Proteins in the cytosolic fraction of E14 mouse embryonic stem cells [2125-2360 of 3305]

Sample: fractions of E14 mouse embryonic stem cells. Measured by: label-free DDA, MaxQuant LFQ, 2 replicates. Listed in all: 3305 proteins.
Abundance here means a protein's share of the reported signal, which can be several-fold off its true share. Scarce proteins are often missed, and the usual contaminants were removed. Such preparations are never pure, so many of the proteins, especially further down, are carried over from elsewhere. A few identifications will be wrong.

| gene | protein name | abundance (ppm) |
| --- | --- | --- |
| Tomm22 | Mitochondrial import receptor subunit TOM22 homolog | 20 |
| Lgmn | Legumain | 20 |
| Vps26b | Vacuolar protein sorting-associated protein 26B | 20 |
| Gtf2b | Transcription initiation factor IIB | 20 |
| Ccna2 | Cyclin-A2 | 20 |
| Atp1b3 | Sodium/potassium-transporting ATPase subunit beta-3 | 20 |
| Tbc1d10a | TBC1 domain family member 10A | 20 |
| Aar2 | Protein AAR2 homolog | 20 |
| Eml2 | Echinoderm microtubule-associated protein-like 2 | 20 |
| Snx6 | Sorting nexin-6 | 19 |
| Morf4l1 | Mortality factor 4-like protein 1 | 19 |
| Mrpl39 | Large ribosomal subunit protein mL39 | 19 |
| Sp1 | Transcription factor Sp1 | 19 |
| Nbn | Nibrin | 19 |
| Hint2 | Adenosine 5'-monophosphoramidase HINT2 | 19 |
| Dnajc9 | DnaJ homolog subfamily C member 9 | 19 |
| Atrx | Transcriptional regulator ATRX | 19 |
| Bcl2l13 | Bcl-2-like protein 13 | 19 |
| Dcp1a | mRNA-decapping enzyme 1A | 19 |
| Camk2g | Calcium/calmodulin-dependent protein kinase type II subunit gamma | 19 |
| Arrb2 | Beta-arrestin-2 | 19 |
| Taf9 | Transcription initiation factor TFIID subunit 9 | 19 |
| Txlng | Gamma-taxilin | 19 |
| Eif4e2 | Eukaryotic translation initiation factor 4E type 2 | 19 |
| Ppa2 | Inorganic pyrophosphatase 2, mitochondrial | 19 |
| Trim24 | Transcription intermediary factor 1-alpha | 19 |
| Pak4 | Serine/threonine-protein kinase PAK 4 | 19 |
| Cfap20 | Cilia- and flagella-associated protein 20 | 19 |
| Asah1 | Acid ceramidase | 19 |
| Cpox | Oxygen-dependent coproporphyrinogen-III oxidase, mitochondrial | 19 |
| Crocc | Rootletin | 19 |
| Mccc2 | Methylcrotonoyl-CoA carboxylase beta chain, mitochondrial | 19 |
| Ctsa | Lysosomal protective protein | 19 |
| Mecr | Enoyl-[acyl-carrier-protein] reductase, mitochondrial | 19 |
| Otud6b | Deubiquitinase OTUD6B | 19 |
| Znhit6 | Box C/D snoRNA protein 1 | 19 |
| Tp53 | Cellular tumor antigen p53 | 19 |
| Cryzl1 | Quinone oxidoreductase-like protein 1 | 19 |
| Ap1s1 | AP-1 complex subunit sigma-1A | 19 |
| Cdkn2aip | CDKN2A-interacting protein | 18 |
| Lrch4 | Leucine-rich repeat and calponin homology domain-containing protein 4 | 18 |
| Echdc2 | Enoyl-CoA hydratase domain-containing protein 2, mitochondrial | 18 |
| Plpbp | Pyridoxal phosphate homeostasis protein | 18 |
| Tmed2 | Transmembrane emp24 domain-containing protein 2 | 18 |
| Sars2 | Serine--tRNA ligase, mitochondrial | 18 |
| Smad4 | Mothers against decapentaplegic homolog 4 | 18 |
| Srp9 | Signal recognition particle 9 kDa protein | 18 |
| Bola1 | BolA-like protein 1 | 18 |
| Rbm22 | Pre-mRNA-splicing factor RBM22 | 18 |
| Kdm4c | Lysine-specific demethylase 4C | 18 |
| Mrps31 | Small ribosomal subunit protein mS31 | 18 |
| Lsm6 | U6 snRNA-associated Sm-like protein LSm6 | 18 |
| Nrbp1 | Nuclear receptor-binding protein | 18 |
| Rexo2 | Oligoribonuclease, mitochondrial | 18 |
| Gclc | Glutamate--cysteine ligase catalytic subunit | 18 |
| Ints2 | Integrator complex subunit 2 | 18 |
| Lpp | Lipoma-preferred partner homolog | 18 |
| Rrp15 | RRP15-like protein | 18 |
| Mlec | Malectin | 18 |
| Znhit3 | Zinc finger HIT domain-containing protein 3 | 18 |
| Trir | Telomerase RNA component interacting RNase | 18 |
| Ints4 | Integrator complex subunit 4 | 18 |
| Oard1 | ADP-ribose glycohydrolase OARD1 | 18 |
| Slirp | SRA stem-loop-interacting RNA-binding protein, mitochondrial | 18 |
| Hmces | Abasic site processing protein HMCES | 18 |
| Impdh1 | Inosine-5'-monophosphate dehydrogenase 1 | 17 |
| Nadk2 | NAD kinase 2, mitochondrial | 17 |
| Mrpl11 | Large ribosomal subunit protein uL11m | 17 |
| Mrpl37 | Large ribosomal subunit protein mL37 | 17 |
| Rcn2 | Reticulocalbin-2 | 17 |
| Rab8a | Ras-related protein Rab-8A | 17 |
| Lancl1 | Glutathione S-transferase LANCL1 | 17 |
| Plec | Plectin | 17 |
| Sap130 | Histone deacetylase complex subunit SAP130 | 17 |
| Aldh3a2 | Aldehyde dehydrogenase family 3 member A2 | 17 |
| Necap1 | Adaptin ear-binding coat-associated protein 1 | 17 |
| Mrpl38 | Large ribosomal subunit protein mL38 | 17 |
| Chmp1a | Charged multivesicular body protein 1a | 17 |
| Gusb | Beta-glucuronidase | 17 |
| Cxxc1 | CXXC-type zinc finger protein 1 | 17 |
| Scp2 | Sterol carrier protein 2 | 17 |
| Map1a | Microtubule-associated protein 1A | 17 |
| Slx9 | Ribosome biogenesis protein SLX9 homolog | 17 |
| Ankrd28 | Serine/threonine-protein phosphatase 6 regulatory ankyrin repeat subunit A | 17 |
| Rex1bd | Required for excision 1-B domain-containing protein | 17 |
| Tmem33 | Transmembrane protein 33 | 17 |
| Mtx1 | Metaxin-1 | 17 |
| Yme1l1 | ATP-dependent zinc metalloprotease YME1L1 | 17 |
| Ccdc117 | Coiled-coil domain-containing protein 117 | 17 |
| Fis1 | Mitochondrial fission 1 protein | 17 |
| Mrps34 | Small ribosomal subunit protein mS34 | 17 |
| Apeh | Acylamino-acid-releasing enzyme | 17 |
| Eipr1 | EARP and GARP complex-interacting protein 1 | 17 |
| Tdp1 | Tyrosyl-DNA phosphodiesterase 1 | 17 |
| Myof | Myoferlin | 17 |
| Sntb2 | Beta-2-syntrophin | 17 |
| Pdhx | Pyruvate dehydrogenase protein X component, mitochondrial | 17 |
| Renbp | N-acylglucosamine 2-epimerase | 17 |
| Nepro | Nucleolus and neural progenitor protein | 17 |
| Psmd9 | 26S proteasome non-ATPase regulatory subunit 9 | 17 |
| Surf6 | Surfeit locus protein 6 | 17 |
| Decr1 | 2,4-dienoyl-CoA reductase [(3E)-enoyl-CoA-producing], mitochondrial | 17 |
| Dtd2 | D-aminoacyl-tRNA deacylase 2 | 17 |
| Ndufa8 | NADH dehydrogenase [ubiquinone] 1 alpha subcomplex subunit 8 | 17 |
| Klhl13 | Kelch-like protein 13 | 17 |
| Gins4 | DNA replication complex GINS protein SLD5 | 17 |
| Rbbp6 | E3 ubiquitin-protein ligase RBBP6 | 17 |
| Ncdn | Neurochondrin | 17 |
| Ndufa2 | NADH dehydrogenase [ubiquinone] 1 alpha subcomplex subunit 2 | 17 |
| Elavl2/Elavl4 | ELAV-like protein 2 | 17 |
| Polr1h | DNA-directed RNA polymerase I subunit RPA12 | 17 |
| Q9D937 | Uncharacterized protein C11orf98 homolog | 16 |
| Cog4 | Conserved oligomeric Golgi complex subunit 4 | 16 |
| Arglu1 | Arginine and glutamate-rich protein 1 | 16 |
| Utp14a | U3 small nucleolar RNA-associated protein 14 homolog A | 16 |
| Rcl1 | RNA 3'-terminal phosphate cyclase-like protein | 16 |
| Gnas | Guanine nucleotide-binding protein G(s) subunit alpha isoforms short | 16 |
| Gemin2 | Gem-associated protein 2 | 16 |
| Rbbp5 | Retinoblastoma-binding protein 5 | 16 |
| Arih2 | E3 ubiquitin-protein ligase ARIH2 | 16 |
| Tefm | Transcription elongation factor, mitochondrial | 16 |
| Exoc1 | Exocyst complex component 1 | 16 |
| Anapc1 | Anaphase-promoting complex subunit 1 | 16 |
| Fntb | Protein farnesyltransferase subunit beta | 16 |
| Mia3 | Transport and Golgi organization protein 1 homolog | 16 |
| Pcyox1l | Prenylcysteine oxidase 1-like | 16 |
| Scaf8 | SR-related and CTD-associated factor 8 | 16 |
| Mdc1 | Mediator of DNA damage checkpoint protein 1 | 16 |
| Pdxk | Pyridoxal kinase | 16 |
| Pgam5 | Serine/threonine-protein phosphatase PGAM5, mitochondrial | 16 |
| Mrpl49 | Large ribosomal subunit protein mL49 | 16 |
| Scrib | Protein scribble homolog | 16 |
| Hmga1 | High mobility group protein HMG-I/HMG-Y | 16 |
| Ergic1 | Endoplasmic reticulum-Golgi intermediate compartment protein 1 | 16 |
| Tars2 | Threonine--tRNA ligase, mitochondrial | 16 |
| Lypla2 | Acyl-protein thioesterase 2 | 16 |
| Fpgs | Folylpolyglutamate synthase, mitochondrial | 16 |
| Camsap3 | Calmodulin-regulated spectrin-associated protein 3 | 16 |
| Nop10 | H/ACA ribonucleoprotein complex subunit 3 | 16 |
| Ppp1r10 | Serine/threonine-protein phosphatase 1 regulatory subunit 10 | 16 |
| Stn1 | CST complex subunit STN1 | 16 |
| Htatsf1 | 17S U2 SnRNP complex component HTATSF1 | 16 |
| Srpk2 | SRSF protein kinase 2 | 16 |
| Mrps30 | Large ribosomal subunit protein mL65 | 16 |
| Aasdhppt | L-aminoadipate-semialdehyde dehydrogenase-phosphopantetheinyl transferase | 16 |
| Xab2 | Pre-mRNA-splicing factor SYF1 | 16 |
| Nol8 | Nucleolar protein 8 | 16 |
| Cdc27 | Cell division cycle protein 27 homolog | 16 |
| Ect2 | Protein ECT2 | 16 |
| Memo1 | Protein MEMO1 | 16 |
| Hexa | Beta-hexosaminidase subunit alpha | 16 |
| Chd8 | Chromodomain-helicase-DNA-binding protein 8 | 16 |
| Tfam | Transcription factor A, mitochondrial | 16 |
| Add1 | Alpha-adducin | 16 |
| Kntc1 | Kinetochore-associated protein 1 | 16 |
| Rwdd1 | RWD domain-containing protein 1 | 16 |
| Nsdhl | Sterol-4-alpha-carboxylate 3-dehydrogenase, decarboxylating | 16 |
| Pkn2 | Serine/threonine-protein kinase N2 | 16 |
| Gss | Glutathione synthetase | 16 |
| Zc3h4 | Zinc finger CCCH domain-containing protein 4 | 16 |
| Morf4l2 | Mortality factor 4-like protein 2 | 16 |
| Atp2b1 | Plasma membrane calcium-transporting ATPase 1 | 15 |
| Isoc1 | Isochorismatase domain-containing protein 1 | 15 |
| Qtrt2 | Queuine tRNA-ribosyltransferase accessory subunit 2 | 15 |
| Washc2 | WASH complex subunit 2 | 15 |
| Cox17 | Cytochrome c oxidase copper chaperone | 15 |
| P3h1 | Prolyl 3-hydroxylase 1 | 15 |
| Washc5 | WASH complex subunit 5 | 15 |
| Arl2 | ADP-ribosylation factor-like protein 2 | 15 |
| Scly | Selenocysteine lyase | 15 |
| Dhcr24 | Delta(24)-sterol reductase | 15 |
| Fads2 | Acyl-CoA 6-desaturase | 15 |
| Ppm1f | Protein phosphatase 1F | 15 |
| Fancd2 | Fanconi anemia group D2 protein homolog | 15 |
| Spc24 | Kinetochore protein Spc24 | 15 |
| Slc25a1 | Tricarboxylate transport protein, mitochondrial | 15 |
| Anxa4 | Annexin A4 | 15 |
| Gnai3 | Guanine nucleotide-binding protein G(i) subunit alpha-3 | 15 |
| Dnajc3 | DnaJ homolog subfamily C member 3 | 15 |
| Morc2a | ATPase MORC2A | 15 |
| Smarcb1 | SWI/SNF-related matrix-associated actin-dependent regulator of chromatin subfamily B member 1 | 15 |
| Ddx27 | Probable ATP-dependent RNA helicase DDX27 | 15 |
| Tmem165 | Putative divalent cation/proton antiporter TMEM165 | 15 |
| Dbt | Lipoamide acyltransferase component of branched-chain alpha-keto acid dehydrogenase complex, mitochondrial | 15 |
| Ppcs | Phosphopantothenate--cysteine ligase | 15 |
| Mrpl45 | Large ribosomal subunit protein mL45 | 15 |
| Afg3l2 | Mitochondrial inner membrane m-AAA protease component AFG3L2 | 15 |
| Smchd1 | Structural maintenance of chromosomes flexible hinge domain-containing protein 1 | 15 |
| Lire1 | LINE-1 retrotransposable element ORF1 protein | 15 |
| Fkbp10 | Peptidyl-prolyl cis-trans isomerase FKBP10 | 15 |
| Atad1 | Outer mitochondrial transmembrane helix translocase | 15 |
| Capns1 | Calpain small subunit 1 | 15 |
| Pcca | Propionyl-CoA carboxylase alpha chain, mitochondrial | 15 |
| Nectin2 | Nectin-2 | 15 |
| Hdhd2 | Haloacid dehalogenase-like hydrolase domain-containing protein 2 | 15 |
| Plod3 | Multifunctional procollagen lysine hydroxylase and glycosyltransferase LH3 | 15 |
| Ubxn4 | UBX domain-containing protein 4 | 15 |
| Uqcrq | Cytochrome b-c1 complex subunit 8 | 15 |
| Sin3b | Paired amphipathic helix protein Sin3b | 15 |
| Dhtkd1 | 2-oxoadipate dehydrogenase complex component E1 | 15 |
| Rer1 | Protein RER1 | 15 |
| Alad | Delta-aminolevulinic acid dehydratase | 14 |
| Cpsf7 | Cleavage and polyadenylation specificity factor subunit 7 | 14 |
| Mrps16 | Small ribosomal subunit protein bS16m | 14 |
| RO60 | RNA-binding protein Ro60 | 14 |
| Fam76b | Protein FAM76B | 14 |
| Melk | Maternal embryonic leucine zipper kinase | 14 |
| Hibadh | 3-hydroxyisobutyrate dehydrogenase, mitochondrial | 14 |
| Cox7c | Cytochrome c oxidase subunit 7C, mitochondrial | 14 |
| Txnl4a | Thioredoxin-like protein 4A | 14 |
| Ubr2 | E3 ubiquitin-protein ligase UBR2 | 14 |
| Tmem214 | Transmembrane protein 214 | 14 |
| Prrc1 | Protein PRRC1 | 14 |
| Grcc10 | Protein C10 | 14 |
| Uqcr10 | Cytochrome b-c1 complex subunit 9 | 14 |
| Drap1 | Dr1-associated corepressor | 14 |
| Chchd3 | MICOS complex subunit Mic19 | 14 |
| Hip1 | Huntingtin-interacting protein 1 | 14 |
| Pwp2 | Periodic tryptophan protein 2 homolog | 14 |
| Mrpl40 | Large ribosomal subunit protein mL40 | 14 |
| Mrps35 | Small ribosomal subunit protein mS35 | 14 |
| Cisd2 | CDGSH iron-sulfur domain-containing protein 2 | 14 |
| Ints7 | Integrator complex subunit 7 | 14 |
| Dnajc10 | DnaJ homolog subfamily C member 10 | 14 |
| Psrc1 | Proline/serine-rich coiled-coil protein 1 | 14 |
| Apoe | Apolipoprotein E | 14 |
| Ethe1 | Persulfide dioxygenase ETHE1, mitochondrial | 14 |
| Srfbp1 | Serum response factor-binding protein 1 | 14 |
| Nelfe | Negative elongation factor E | 14 |
| Hspa1b/Hspa1a | Heat shock 70 kDa protein 1B | 14 |
| Naa20 | N-alpha-acetyltransferase 20 | 14 |
| Ndufb4 | NADH dehydrogenase [ubiquinone] 1 beta subcomplex subunit 4 | 14 |
| Taf10 | Transcription initiation factor TFIID subunit 10 | 14 |
| Med29 | Mediator of RNA polymerase II transcription subunit 29 | 14 |
| Mtmr9 | Myotubularin-related protein 9 | 14 |
| Snx12 | Sorting nexin-12 | 14 |